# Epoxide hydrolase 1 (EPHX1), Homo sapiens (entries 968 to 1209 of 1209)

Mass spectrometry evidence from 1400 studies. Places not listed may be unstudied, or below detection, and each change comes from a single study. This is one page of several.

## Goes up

* differentiation time point 10 vs time point 1 — human iPSC-derived NGN2-induced glutamatergic neurons — 2.6× (n=2)
* day 2 vs day 0 of neuronal differentiation — H9 human embryonic stem cells differentiating into induced neurons by NGN2 induction — 1.5× (n=2)
* FAM134A/B/C and TEX264 quadruple knockout vs wild type — day-12 induced neurons derived from human H9 embryonic stem cells — 1.4× (n=3)
* Torin vs untreated, in quintuple ER-phagy receptor knockout — day-12 induced neurons derived from human H9 embryonic stem cells — 1.4× (n=3)
* 9 days of differentiation vs undifferentiated iPSCs — human iPSC-derived NGN2-induced glial-free excitatory neurons (igNeurons) differentiated from iPSCs — 2.3× (n=3)
* day 40 neurons vs undifferentiated iPSCs — human iPSC-derived NGN2-induced glial-free excitatory neurons (igNeurons) differentiated from iPSCs — 3.3× (n=3)
* ATG12 knockout vs wild type — human H9 embryonic stem cell-derived induced neurons at day 20 of differentiation — 1.7× (n=4)
* aneurysm tissue without thrombus vs control aorta — infrarenal abdominal aorta tissue from human adults — 1.6× (n=5)
* day 60 vs day 5 of maturation, cTnC D65A mutant — human iPSC-derived cardiomyocytes — 1.5× (n=3)
* day 3 of neuronal differentiation vs undifferentiated iPSCs — human KOLF2.1J iPSCs differentiated into neurons in culture — 1.6× (n=5)
* day 3 vs day 0 of doxycycline-induced NGN3 differentiation — human NGN3-inducible iPSC-derived neurons (NGN3m line) differentiated in culture — 2.1× (n=3)
* day 5 vs day 0 of doxycycline-induced NGN3 differentiation — human NGN3-inducible iPSC-derived neurons (NGN3m line) differentiated in culture — 2.2× (n=3)
* day 4 of differentiation vs day 0 iPSCs — human Ff-I01 iPSCs differentiated into hepatocyte-like cells in 2D culture — 6.1× (n=2)
* day 7 of differentiation vs day 0 iPSCs — human Ff-I01 iPSCs differentiated into hepatocyte-like cells in 2D culture — 8.9× (n=3)
* day 9 of differentiation vs day 0 iPSCs — human Ff-I01 iPSCs differentiated into hepatocyte-like cells in 2D culture — 5.7× (n=3)
* day 11 of differentiation vs day 0 iPSCs — human Ff-I01 iPSCs differentiated into hepatocyte-like cells in 2D culture — 4.6× (n=3); this study has 3 more such comparisons
* basal-out suspension culture vs Matrigel culture, both in differentiation medium for 6 days — human jejunal enteroids derived from adult stem cells — 1.7× (n=4)
* apical-out suspension culture vs Matrigel culture, both in differentiation medium for 6 days — human jejunal enteroids derived from adult stem cells — 5.8× (n=4)
* differentiation day 1 (24 h) vs proliferating myoblasts (day -1) — immortalized human KM155C25 skeletal muscle satellite cells — 1.3× (n=3)
* differentiation day 2 (48 h) vs proliferating myoblasts (day -1) — immortalized human KM155C25 skeletal muscle satellite cells — 1.4× (n=3)
* differentiation day 3 (72 h) vs proliferating myoblasts (day -1) — immortalized human KM155C25 skeletal muscle satellite cells — 1.3× (n=3)
* hepatocellular carcinoma vs intrahepatic cholangiocarcinoma on normal liver — fresh-frozen tumour tissue from patients with liver or bile duct cancers — 12× (n=6)
* bicalutamide-resistant vs parental — human LNCaP prostate cancer cells grown in 2D culture — 2.5× (n=3)
* apalutamide-resistant vs parental — human LNCaP prostate cancer cells grown in 2D culture — 3.1× (n=3)
* bicalutamide-resistant vs parental — human LNCaP prostate cancer cells grown as 3D organoids in matrix — 1.6× (n=4)
* apalutamide-resistant vs parental — human LNCaP prostate cancer cells grown as 3D organoids in matrix — 4.4× (n=4)
* LNCaP prostate cancer cells vs benign RWPE-1 cells, both in MEM — human LNCaP prostate cancer cells vs human RWPE-1 benign prostate epithelial cells — 1.8× (n=3)
* compound T (48 h) vs DMSO — human LNCaP cells — 1.5× (n=3)
* day 15 of differentiation vs day 0, wild type — human LUHMES cells differentiated towards neurons in culture — 1.9× (n=3)
* fibrotic uninvolved airways vs non-fibrotic control airways — airway cells laser-microdissected from human lung tissue sections — 1.6× (n=6)
* fibrotic honeycomb airways vs non-fibrotic control airways — airway cells laser-microdissected from human lung tissue sections — 1.9× (n=6)
* M1 macrophages vs monocytes — monocyte-derived myeloid cells from healthy human blood donors vs monocytes from healthy human blood donors — 4.6× (n=3)
* M2 macrophages vs monocytes — monocyte-derived myeloid cells from healthy human blood donors vs monocytes from healthy human blood donors — 5.2× (n=3)
* Mn2L2 vs untreated — human MCF10A breast epithelial cells — 3× (n=3)
* Mn2L2 plus PtDAPCl2 mixture vs untreated — human MCF10A breast epithelial cells — 3.1× (n=3)
* co-culture with neural progenitor cells vs spheroids alone — human MCF-7 breast cancer cells FACS-sorted from 3D spheroids — 1.4× (n=4)
* STARD7 shRNA knockdown vs control shRNA — human MCF7 breast cancer cells — 1.7× (n=3)
* cisplatin-resistant vs cisplatin-sensitive — human MDA-MB-231 triple-negative breast cancer cells — 1.7× (n=3)
* palbociclib (7 days) vs DMSO, in serum-containing medium — human MDA-MB-231 breast cancer cells — 1.7× (n=2)
* palbociclib (7 days) vs DMSO, serum-free medium for the last 24 h — human MDA-MB-231 breast cancer cells — 1.4× (n=3)
* doxycycline-induced EWSR1-FLI1 knockdown vs untreated — human MHH-ES-1 Ewing sarcoma cells with doxycycline-inducible EWSR1-FLI1 shRNA — 1.6× (n=3)
* 10 nM crenolanib plus 50 nM HPI-1 vs DMSO control — extracellular vesicles secreted by human MOLM-14 acute myeloid leukemia cells — 1.3× (n=3)
* day 120 vs day 40 in hSYN1::dTomato+ neurons — hSYN1::dTomato-positive cells FACS-sorted from telencephalic organoids grown from human H9 dual reporter stem cells — 1.8× (n=3)
* DOT1L inhibitor plus EZH2 inhibitor vs DMSO — human OCI-Ly18 diffuse large B cell lymphoma cells — 1.9× (n=4)
* DOT1L inhibitor vs DMSO — human OCI-Ly8 diffuse large B cell lymphoma cells — 1.5× (n=4)
* EZH2 inhibitor vs DMSO — human OCI-Ly8 diffuse large B cell lymphoma cells — 1.6× (n=4)
* DOT1L inhibitor plus EZH2 inhibitor vs DMSO — human OCI-Ly8 diffuse large B cell lymphoma cells — 2.2× (n=4)
* RMC-7977 (168 h) vs DMSO — human PANC-1 pancreatic cancer cells — 2.8× (n=3)
* 5 uM brequinar (24 h) vs DMSO — human PaTu-8902 pancreatic cancer cells — 1.3× (n=3)
* 500 nM brequinar (7 days) vs DMSO — human PaTu-8902 pancreatic cancer cells — 1.4× (n=3)
* 5 uM brequinar (7 days) vs DMSO — human PaTu-8902 pancreatic cancer cells — 2× (n=3)
* 5 uM brequinar (24 h) vs DMSO — human PaTu-8988T pancreatic cancer cells — 1.8× (n=3)
* PC3 prostate cancer cells vs benign RWPE-1 cells, both in MEM — human PC3 prostate cancer cells vs human RWPE-1 benign prostate epithelial cells — 2.5× (n=3)
* compound T (48 h) vs DMSO — human PC3 cells — 1.7× (n=3)
* doxycycline-induced EWSR1-FLI1 knockdown vs untreated — human POE Ewing sarcoma cells with doxycycline-inducible EWSR1-FLI1 shRNA — 1.6× (n=3)
* Parkinson's disease vs aged controls without neurological disease — prefrontal cortex grey matter (Brodmann area 9) of adult men — 1.7× (n=14)
* castration-resistant LNCaP-AI vs hormone-naive LNCaP tumours — orthotopic tumours from human LNCaP prostate cancer cells grown in the prostate of male nude mice — 5.6× (n=3)
* day 8 vs day 0 of neuronal induction, 2D culture — human ReNcell neural stem cells differentiated into neurons — 2.6× (n=2)
* day 18 vs day 0 of neuronal induction, 2D culture — human ReNcell neural stem cells differentiated into neurons — 3.8× (n=2)
* day 3 vs day 0 of neuronal induction, 3D culture — human ReNcell neural stem cells differentiated into neurons — 2× (n=2)
* day 8 vs day 0 of neuronal induction, 3D culture — human ReNcell neural stem cells differentiated into neurons — 2.8× (n=2)
* day 18 vs day 0 of neuronal induction, 3D culture — human ReNcell neural stem cells differentiated into neurons — 4.1× (n=2)
* doxycycline-induced EWSR1-FLI1 knockdown vs untreated — human RH-1 Ewing sarcoma cells with doxycycline-inducible EWSR1-FLI1 shRNA — 2.2× (n=3)
* palbociclib alone (enlarged) vs palbociclib plus Torin1 for 6 days — human RPE1 cells arrested in G1 with palbociclib — 1.4× (n=3)
* CTCF degradation by IAA (24 h) vs untreated — human SEM B-cell acute lymphoblastic leukemia cells carrying an auxin-inducible degron on CTCF — 1.9× (n=3)
* CTCF degradation by IAA (48 h) vs untreated — human SEM B-cell acute lymphoblastic leukemia cells carrying an auxin-inducible degron on CTCF — 2.4× (n=3)
* retinoic acid (7 days) vs vehicle — human SH-SY5Y neuroblastoma cells — 2.7× (n=3)
* differentiated vs undifferentiated, wild type — human SH-SY5Y neuroblastoma cells — 2× (n=3)
* FT671 vs DMSO, undifferentiated — human SH-SY5Y neuroblastoma cells — 4.1× (n=3)
* retinoic acid in 10% FBS for 6 days vs undifferentiated — human SH-SY5Y neuroblastoma cells — 2.9× (n=3)
* retinoic acid then retinoic acid plus TPA in 10% FBS for 6 days vs undifferentiated — human SH-SY5Y neuroblastoma cells — 2.4× (n=3)
* retinoic acid in 3% FBS for 6 days vs undifferentiated — human SH-SY5Y neuroblastoma cells — 3.1× (n=3)
* differentiation for 10 days vs undifferentiated, wild type — human SH-SY5Y neuroblastoma cells — 2.8× (n=3)
* 2 days after wounding vs 1 day after wounding — full-thickness skin biopsies from leg wounds of healthy older adults — 1.7× (n=14)
* DOT1L inhibitor plus EZH2 inhibitor vs DMSO — human SU-DHL-6 diffuse large B cell lymphoma cells — 1.6× (n=4)
* FB23-2 (8 µM, 24 h) vs DMSO — patient-derived SU-DIPGXIII diffuse midline glioma cells — 2.4× (n=3)
* acidic pH 6.4 vs pH 7.4, both in hypoxia — human SW1222 colorectal cancer cells — 1.5× (n=3)
* day 90 vs day 60 — intact dorsal forebrain-enriched telencephalic organoids grown from human H9 embryonic stem cells — 1.4× (n=3)
* semantic dementia vs non-demented controls — laser-microdissected grey matter of temporal cortex from human post-mortem brain — 1.6× (n=22)
* Sertoli cell only syndrome vs obstructive azoospermia with normal spermatogenesis — formalin-fixed paraffin-embedded testis biopsies from men with azoospermia — 1.9× (n=9)
* MVA infection (12 h) vs mock-infected (12 h) — PMA-differentiated human THP-1 macrophages — 1.5× (n=2)
* MVA infection with cytosine arabinoside (12 h) vs mock-infected (12 h) — PMA-differentiated human THP-1 macrophages — 1.4× (n=2)
* PMA-differentiated M0 macrophages vs undifferentiated THP-1 monocytes — PMA-differentiated human THP-1 macrophages vs human THP-1 cells — 2.5× (n=3)
* prostratin vs untreated — human U1 promonocytic cells latently infected with HIV-1 — 1.8× (n=3)
* DON vs untreated — human U1 promonocytic cells latently infected with HIV-1 — 2.4× (n=3)
* DON plus prostratin vs untreated — human U1 promonocytic cells latently infected with HIV-1 — 2.1× (n=3)
* reconditioning with whole blood vs decellularized — tissue-engineered human veins — 1.9× (n=15)
* TA shRNA knockdown vs no knockdown, both with doxycycline for 9 days — human WaGa Merkel cell carcinoma cells — 1.9× (n=3)
* etoposide-resistant WERI-ETOR vs parental WERI-RB1 — human WERI-RB1 retinoblastoma cells — 2.7× (n=5)
* aging vs control — human WI-38 fibroblast cells — 2.2×

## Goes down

* dBET6-resistant vs parental — human A1847 ovarian cancer cells — 3.6× (n=4)
* thalidomide-degrader-resistant vs parental — human A1847 ovarian cancer cells — 2.6× (n=4)
* Crohn's disease affected area vs control — ascending colon biopsies from pediatric patients — 2.1× (n=32)
* ulcerative colitis affected area vs control — ascending colon biopsies from pediatric patients — 2× (n=30)
* SARS-CoV-2 infection vs mock — primary human brain astrocytes cultured from healthy cortical tissue — 4.3× (n=3)
* HIV-1 and SARS-CoV-2 co-infection vs mock — primary human brain astrocytes cultured from healthy cortical tissue — 5.8× (n=3)
* triple-negative breast tumor vs matched adjacent non-tumor tissue — surgically resected breast tissue from patients with triple-negative breast cancer — 3.1× (n=9)
* 3D culture vs 2D culture — human C3A hepatocellular carcinoma cells — 2.9× (n=3)
* ERRα shRNA knockdown vs control shRNA — human Caki-1 clear cell renal carcinoma cells — 2× (n=3)
* development group (neonates and infants) vs children and adults — brain microvessels isolated from post-mortem human cortex — 1.6× (n=10)
* day 25 vs day 0 of differentiation — human cerebral organoids derived from stem cells — 2.3× (n=4)
* day 43 vs day 0 of differentiation — human cerebral organoids derived from stem cells — 2.5× (n=4)
* day 70 vs day 0 of differentiation — human cerebral organoids derived from stem cells — 2.4× (n=4)
* day 120 vs day 0 of differentiation — human cerebral organoids derived from stem cells — 2.1× (n=4)
* colon tumour vs non-tumour mucosa — extracellular vesicles isolated from the interstitium of human colon tissue — 1.6× (n=10)
* primary colorectal cancer tumour vs normal colon tissue — formalin-fixed paraffin-embedded tissue from colorectal cancer patients — 2.1× (n=16)
* primary colorectal carcinoma vs normal adjacent mucosa — colon tissue of patients with metastatic colorectal cancer — 7.5× (n=4)
* colorectal cancer tumor vs adjacent normal tissue — colon tissue from colorectal cancer patients — 2.2× (n=45)
* colorectal adenocarcinoma vs matched benign colonic mucosa — colorectal adenocarcinoma tissue of colorectal cancer patients vs colonic mucosa of colorectal cancer patients — 1.9× (n=15)
* CHIP knockout vs wild type, both with DMSO — human cultured cell line — 1.5× (n=3)
* Torin vs DMSO — cultured human cells (FamC set) — 1.5× (n=4)
* Torin vs DMSO — cultured human cells (FamB set) — 1.4× (n=4)
* embryoid bodies vs iPSCs — embryoid bodies differentiated from human hi12 iPSCs vs human hi12 induced pluripotent stem cells — 2.3× (n=3)
* embryoid body differentiation vs undifferentiated stem cells — embryoid bodies differentiated from human H9 embryonic stem cells vs human H9 embryonic stem cells — 1.4× (n=3)
* embryoid body differentiation vs undifferentiated stem cells — embryoid bodies differentiated from human HS980 embryonic stem cells vs human HS980 embryonic stem cells — 1.5× (n=3)
* neoplastic parenchyma vs histologically healthy acinar parenchyma — microdissected parenchymal regions of pancreas from pancreatic ductal adenocarcinoma patients — 4.8× (n=9)
* invasive carcinoma vs FOXJ1-negative epithelium — laser-microdissected epithelial cells from human fallopian tube lesions and high-grade serous carcinoma — 1.8× (n=6)
* HNF4A DNA-binding domain deletion vs wild type, at day 9 — hepatic progenitor cells (day 9 of differentiation) derived from human embryonic stem cells — 2.3× (n=4)
* HNF4A DNA-binding domain deletion vs wild type, at day 16 — immature hepatocytes (day 16 of differentiation) derived from human embryonic stem cells — 1.8× (n=4)
* 25 µM mitragynine (24 h) vs DMSO vehicle — human HT-29 colorectal adenocarcinoma cells — 1.8× (n=5)
* 50 µM mitragynine (24 h) vs DMSO vehicle — human HT-29 colorectal adenocarcinoma cells — 1.7× (n=5)
* day 8 vs day 0 of neuronal differentiation — H9 human embryonic stem cells differentiating into induced neurons by NGN2 induction — 1.4× (n=2)
* day 10 vs day 0 of neuronal differentiation — H9 human embryonic stem cells differentiating into induced neurons by NGN2 induction — 1.5× (n=2)
* day 12 vs day 0 of neuronal differentiation — H9 human embryonic stem cells differentiating into induced neurons by NGN2 induction — 1.8× (n=2)
* FAM134C-GFP rescue vs double knockout without rescue — human H9 embryonic stem cell-derived induced neurons at day 12 of differentiation — 1.4× (n=3)
* iPSC 201B7 vs parental dermal fibroblasts — human induced pluripotent stem cells 201B7 vs human dermal fibroblasts HDF1388 in culture — 4× (n=3)
* ML792 (400 nM, 48 h) vs DMSO vehicle — human ChiPS4 induced pluripotent stem cells — 1.6× (n=4)
* day 60 vs day 5 of maturation, wild type — human iPSC-derived cardiomyocytes — 1.8× (n=3)
* iPSC-derived endothelial cells (day 21) vs undifferentiated iPSCs — human iPSC-derived endothelial cells vs human induced pluripotent stem cells — 2.7× (n=3)
* passage 0 vs day 17 of differentiation — human induced pluripotent stem cells differentiated into keratinocytes in culture — 2.9× (n=5)
* erdafitinib-resistant vs parental — human JMSU1 bladder cancer cells — 1.6× (n=3)
* chronic BRAF-inhibitor resistant vs parental, both DMSO-treated — human K029A melanoma cells — 6.9× (n=3)
* chromophobe renal cell carcinoma tumour vs adjacent healthy kidney tissue — adjacent non-tumour kidney tissue from patients with chromophobe renal cell carcinoma — 26× (n=10)
* day 34 vs day 22 of differentiation — kidney organoids differentiated from human induced pluripotent stem cells — 1.9× (n=3)
* lymphocyte-rich hepatocellular carcinoma vs adjacent normal tissue — formalin-fixed paraffin-embedded liver tissue from patients with hepatocellular carcinoma — 2× (n=13)
* severe alcohol-related hepatitis vs healthy liver — RIPA-soluble protein fraction of human liver tissue — 3.2× (n=11)
* severe alcohol-related hepatitis vs alcohol-related cirrhosis — RIPA-soluble protein fraction of human liver tissue — 2.1× (n=12)
* severe alcohol-related hepatitis vs healthy liver — RIPA-insoluble protein fraction of human liver tissue — 3.7× (n=11)
* severe alcohol-related hepatitis vs alcohol-related cirrhosis — RIPA-insoluble protein fraction of human liver tissue — 8.4× (n=11)
* lung tumor vs normal tumor-adjacent tissue — lung tissue of non-small cell lung cancer patients — 1.8× (n=25)
* squamous cell carcinoma vs adenocarcinoma — early-stage non-small cell lung cancer tumours — 1.4× (n=32)
* large cell neuroendocrine carcinoma vs adenocarcinoma — early-stage non-small cell lung cancer tumours — 1.5× (n=10)
* transformed M1B26 cells vs MCF10A cells — FACS-sorted green-labelled human M1B26 cells (transformed MCF10A derivative) vs FACS-sorted red-labelled human MCF10A breast epithelial cells — 1.6× (n=5)
* TGF-β1 (10 days) vs untreated — human MCF10A cells — 1.4× (n=2)
* FGF2 (24 h) vs control — human MCF-7 breast cancer cells — 2× (n=3)
* tamoxifen-resistant (TAMR) vs parental, both serum-starved and unstimulated — human MCF7 breast cancer cells — 1.9× (n=3)
* tamoxifen-resistant (TAMR) cells with 4-hydroxytamoxifen vs parental cells in normal medium — human MCF7 breast cancer cells — 1.6× (n=3)
* radioresistant vs parental (radiosensitive) — human MDA-MB-231 triple-negative breast cancer cells — 1.6× (n=3)
* PMA vs untreated — human MO3.13 oligodendroglial cell line — 1.6× (n=3)
* M1 polarization (LPS + IFN-gamma) vs M2 polarization (IL-4 + IL-13) — in vitro polarized macrophages derived from blood monocytes of healthy donors — 1.6× (n=3)
* baicalein vs control, both stimulated with TGF-β1 — human MRC-5 lung fibroblast cells — 1.9× (n=3)
* neural progenitor cells vs pluripotent stem cells — neural progenitor cells differentiated from human induced pluripotent stem cells vs human induced pluripotent stem cells — 2.1× (n=6)
* day 21 neural stem cells vs day 0 iPSCs — 3D neural stem cell spheroids derived from human SBAD2 iPSCs by neural induction vs human SBAD2 induced pluripotent stem cells — 2.9× (n=5)
* acinar cell carcinoma vs normal — formalin-fixed paraffin-embedded pancreas tissue from people — 2.3× (n=9)
* pancreatoblastoma vs normal — formalin-fixed paraffin-embedded pancreas tissue from people — 6.9× (n=9)
* pancreatic ductal adenocarcinoma vs normal — formalin-fixed paraffin-embedded pancreas tissue from people — 9.6× (n=9)
* pancreatoblastoma vs acinar cell carcinoma — formalin-fixed paraffin-embedded pancreas tissue from people — 3.2× (n=10)
* signet ring carcinoma cells vs non-cancerous epithelial cells — laser-microdissected cells from formalin-fixed prostate tissue of a patient with signet ring cell carcinoma — 3.1× (n=3)
* castration-resistant VCaP-CR vs hormone-naive VCaP tumours — orthotopic tumours from human VCaP prostate cancer cells grown in the prostate of male nude mice — 2.2× (n=3)
* 48 h after enzymatic dissociation vs undissociated monolayer — human induced pluripotent stem cell-derived retinal pigment epithelium monolayers — 1.5× (n=3)
* PRDX6 knockout vs wild type — human SNU475 hepatocarcinoma cells — 1.8× (n=4)
* periprosthetic joint infection vs non-infectious arthroplasty failure — sonicate fluid from arthroplasty components removed at revision surgery from people — 3× (n=24)
* 4 days vs 0 min of differentiation — human pluripotent stem cells differentiating into cerebral organoids — 1.7× (n=4)
* 8 days vs 0 min of differentiation — human pluripotent stem cells differentiating into cerebral organoids — 1.7× (n=4)
* CPSF6 knockdown vs non-silencing control, both at 37 °C — human U-2 OS osteosarcoma cells — 3× (n=4)
* CPSF6 knockdown vs non-silencing control, both at 39 °C — human U-2 OS osteosarcoma cells — 2.5× (n=4)
* 32 °C vs 37 °C in non-silencing control cells — human U-2 OS osteosarcoma cells — 1.8× (n=4)
* olaparib vs DMSO, both ARH3 knockout with 90 min H2O2 — chromatin fraction of human U2OS ARH3 knockout cells — 1.5× (n=4)
* H2O2 (60 min) vs untreated — chromatin fraction of human U2OS cells — 2× (n=4)

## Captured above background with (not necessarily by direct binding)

* HA-SARS-CoV-2 ORF3 pull-down vs control pull-down — anti-HA pull-downs from human A549 cells expressing HA-tagged viral proteins — 5.7× (n=4)
* NCAP-GFP-His pull-down vs GFP-His alone, both untreated — anti-His pull-downs from human A549 lung carcinoma cells transfected with GFP-His-tagged constructs — quantified only in NCAP, untreated (n=3)
* calnexin-HA pull-down vs untagged-cell pull-down, mock-infected — anti-HA pull-downs of ER-enriched post-mitochondrial fractions from human A549 cells — 13× (n=6)
* VU439 probe vs vehicle (DMSO) — streptavidin-enriched cross-linked proteins from doxycycline-inducible human CFBE41o- bronchial epithelial cells expressing F508del CFTR — 3.5× (n=4)
* TXNDC15-GFP pull-down vs control IP — GFP pull-downs from human cultured epithelial cells — 31× (n=2)
* x-alk-IAA probe with UV vs DMSO vehicle — neutravidin pull-downs of clicked probe-labeled proteins from human epithelial cancer cells — 70× (n=4)
* x-alk-IAA probe with UV vs without UV — neutravidin pull-downs of clicked probe-labeled proteins from human epithelial cancer cells — 34× (n=4)
* x-alk-TA probe with UV vs without UV — neutravidin pull-downs of clicked probe-labeled proteins from human epithelial cancer cells — 4.1× (n=4)
* ADAR1 p110 EAA mutant bait vs GFP control bait, no interferon — tagged-bait pull-downs from human Flp-In T-REx 293 cells — quantified only in p110 EAA untreated (n=3)
* ADAR1 p150 EAA mutant bait vs GFP control bait, no interferon — tagged-bait pull-downs from human Flp-In T-REx 293 cells — quantified only in p150 EAA untreated (n=3)
* SLC6A8 wild-type pull-down vs GFP alone — Strep-Tactin pull-downs from human HEK293 Jump-In cells expressing Strep-HA tagged bait — quantified only in SLC6A8 WT (n=2)
* XO44 probe vs no probe — XO44 kinase-probe pull-downs from human HEK293T cells — 9.9× (n=2)
* SFB-FAM134B pull-down vs SFB-empty pull-down, both with non-targeting siRNA — pull-downs of SFB-tagged proteins from human HEK293T cells — 2.2× (n=3)
* PLD3-FLAG pull-down vs untagged PLD3 control — anti-FLAG pull-downs from human HEK293T cells co-expressing PLD3 and FICD — 10× (n=3)
* FICD-FLAG pull-down vs untagged FICD control — anti-FLAG pull-downs from human HEK293T cells co-expressing FICD and PLD3 — 2.3× (n=3)
* SunTag-tagged PFN1 C71G vs untagged PFN1 C71G — streptavidin pull-downs from methanol-fixed human HEK293T cells expressing profilin 1 variants, labelled in trans with antibody-APEX2 — 2.1× (n=3)
* ER-tag anti-HA IP vs control-tag IP — human HEK293T cells expressing EMC3-mScarlet epitope-tag constructs — 48× (n=3)
* probe-labelled vs no-probe control, in normal tumor-adjacent tissue — normal tumor-adjacent lung tissue of non-small cell lung cancer patients — 4.3× (n=10)
* 673A-Ald probe pull-down vs DMSO no-probe control — streptavidin pull-downs from human cells with doxycycline-induced NRAS Q61R expression after 14 days of senescence induction — 6.9× (n=4)
* endocytosed biotinylated capture vs control capture, hypoxia — streptavidin pull-downs from patient-derived glioblastoma culture U3047MG — 7.1× (n=3)
* probe 1 vs Navtemadlin alone without probe — streptavidin-enriched proteins from human SJSA-1 cells photo-crosslinked with clickable probes — quantified only in Probe 1 (n=4)
* probe 2 vs Navtemadlin alone without probe — streptavidin-enriched proteins from human SJSA-1 cells photo-crosslinked with clickable probes — quantified only in Probe 2 (n=4)
* OB-b3 probe (1 µM) vs null probe (20 µM) — biotin-azide Neutravidin pull-downs of photo-crosslinked probe-labelled proteins from human SJSA-1 cells — quantified only in OB-b3 probe (n=4)
* OP-1 probe (10 µM) vs null probe (20 µM) — biotin-azide Neutravidin pull-downs of photo-crosslinked probe-labelled proteins from human SJSA-1 cells — quantified only in OP-1 probe (n=4)
* PP-2 probe (5 µM) vs null probe (20 µM) — biotin-azide Neutravidin pull-downs of photo-crosslinked probe-labelled proteins from human SJSA-1 cells — quantified only in PP-2 probe (n=4)
* OB-b3 probe vs parent compound OB-b alone — streptavidin-type (NeutrAvidin) enrichment of probe-labelled proteins from human SJSA-1 cells — quantified only in probe (n=4)
* probe PP-2 vs parent compound without probe — biotin-neutravidin enrichments of photo-crosslinked, clicked proteins from human SJSA-1 osteosarcoma cells — quantified only in probe (n=4)
* endocytosed biotinylated capture vs control capture, normoxia — streptavidin pull-downs from human U87MG glioma cells — quantified only in Endocytosed normoxia (n=3)

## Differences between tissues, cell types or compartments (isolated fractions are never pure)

* embryonal carcinoma cells vs foreskin fibroblasts — Homo sapiens — 2× lower (n=3)
* adipocyte-fraction EVs vs stromal vascular fraction EVs — Homo sapiens extracellular vesicles — 5.8× higher (n=11)
* primary adipocytes vs stromal vascular fraction — Homo sapiens — 2× higher (n=7)
* density fraction 4 (endo-lysosomal-enriched EVs) vs fraction 1 (plasma membrane-enriched EVs) — extracellular vesicles isolated by density gradient from postmortem brain tissue of individuals with Alzheimer's disease — 2× higher (n=8)
* density fraction 7 (mitochondria-enriched EVs) vs fraction 4 (endo-lysosomal-enriched EVs) — extracellular vesicles isolated by density gradient from postmortem brain tissue of individuals with Alzheimer's disease — 2.5× higher (n=8)
* density fraction 8 vs fraction 1 — extracellular vesicles isolated by density gradient from postmortem brain tissue of individuals with Alzheimer's disease — 4.1× higher (n=5)
* membrane/organelle fraction vs cytosol, resting cells — Homo sapiens CD4+ T cells — 3.6× higher (n=3)
* artery vs adjacent parenchyma, non-demented control — Homo sapiens — 2× higher (n=4)
* isolated cerebral vessels vs bulk cortical tissue — cortical brain tissue of healthy adult humans — 4.7× higher (n=4)
* nucleus vs cytoplasm in mock-infected cells — Homo sapiens cultured cells — 12× lower (n=4)
* cultured fibroblasts vs cultured keratinocytes — Homo sapiens — 2.1× higher (n=5)
* embryonic stem cells vs foreskin fibroblasts — Homo sapiens — 3.1× lower (n=3)
* epithelium overlying fibroblastic foci vs IPF alveoli — laser-capture microdissected formalin-fixed lung tissue from humans — 2× lower (n=11)
* fibroblastic focus vs adjacent alveoli — Homo sapiens — 2.9× lower (n=6)
* fibroblastic foci vs IPF alveoli — laser-capture microdissected formalin-fixed lung tissue from humans — 1.5× lower (n=12)
* foreskin fibroblasts vs HS980 embryonic stem cells — Homo sapiens — 1.6× lower (n=3)
* nuclear vs cytoplasmic fraction, mock-infected — Homo sapiens foreskin fibroblasts — 3.8× lower (n=3)
* tumor cell regions vs cancer-associated fibroblast regions — Homo sapiens — 1.9× higher (n=3)
* HCT116 vs HCT15 cells, both with BSA vehicle — Homo sapiens — 3.9× lower (n=6)
* nuclear fraction vs cytoplasmic fraction — Homo sapiens HEK293F cells — quantified only in cytoplasm input (n=4)
* microsomes vs cell lysate — human HEK293T cells expressing cleavable epitope-tagged REEP5 — 2.9× higher (n=3)
* microsomes vs cell lysate — human HEK293T cells expressing cleavable epitope-tagged SEC61b — 2× higher (n=3)
* hepatic stellate cells vs hepatocytes — Homo sapiens — 30× lower (n=3)
* HepG2 cells vs PH5CH hepatocytes — Homo sapiens — 2.4× higher (n=3)
* HLE cells vs PH5CH hepatocytes — Homo sapiens — 3.3× lower (n=3)
* HT-29 cells vs iPSCs — Homo sapiens — 1.8× lower (n=3)
* HUVECs vs iPSCs — Homo sapiens — 3.9× lower (n=3)
* KURAMOCHI vs NIHOVCAR3 cells — Homo sapiens — 2× higher (n=6)
* KURAMOCHI vs CAOV3 cells — Homo sapiens — 2.3× lower (n=6)
* CD44-negative GLAST-negative oligodendrocyte-like cells vs CD44-positive GLAST-positive astrocyte-like cells — sorted cells of the IDH1-mutant astrocytoma-derived line LGG275 after growth factor withdrawal — 3.2× lower (n=3)
* liver sinusoidal endothelial cells vs hepatocytes — Homo sapiens — 130× lower (n=3)
* blood vessels vs alveoli — laser-microdissected formalin-fixed paraffin-embedded lung sections from people with idiopathic pulmonary fibrosis — 5× lower (n=3)
* MCF-7 vs HEK293 cells — Homo sapiens — 1.6× higher (n=3)
* MoVes vs small EVs — extracellular vesicles from human MDA-MB-231 breast cancer cells — 6.2× higher (n=3)
* nucleus vs whole cell input — human neural stem cells — 2.3× lower (n=4)
* nucleus vs cytosol — human neural stem cells — 2.1× lower (n=4)
* ductal organoids vs exocrine tissue — Homo sapiens — 8.9× lower (n=2)
* islets vs exocrine tissue, non-pregnant — Homo sapiens — 2.5× lower (n=6)
* stroma vs tumor epithelium — Homo sapiens — 1.6× lower (n=15)
* PC3 vs 22RV1 cells, both vehicle controls in full medium — Homo sapiens — 2.6× higher (n=2)
* large EVs vs small EVs, both from non-demented controls — Homo sapiens prefrontal cortex — 4.7× lower (n=3, technical repeats)
* RKO cells vs iPSCs — Homo sapiens — 2.8× lower (n=3)
* subacromial bursa vs supraspinatus tendon — Homo sapiens — 2.2× higher (n=7)
* fibroblast-like synoviocytes vs mesenchymal stromal cells — Homo sapiens — 3.5× higher (n=5)

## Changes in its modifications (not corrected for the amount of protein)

* K52 ubiquitylation (GlyGly on lysine) (P07099): atrial fibrillation vs sinus rhythm — left atrial appendage tissue of patients undergoing cardiac valve surgery — 1.7× higher (n=3)